== Peroxiredoxin-5 (MGAL_10B088510), Mytilus galloprovincialis [A0A8B6GKK6] ==

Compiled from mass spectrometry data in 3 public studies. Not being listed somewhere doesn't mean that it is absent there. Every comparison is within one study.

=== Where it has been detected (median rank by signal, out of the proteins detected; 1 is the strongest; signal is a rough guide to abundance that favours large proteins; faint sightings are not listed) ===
• gill	no. 310 of 3600 (1 study)
• oocytes	no. 400 of 2700 (1 study)
• hemocytes	no. 280 of 1100 (1 study)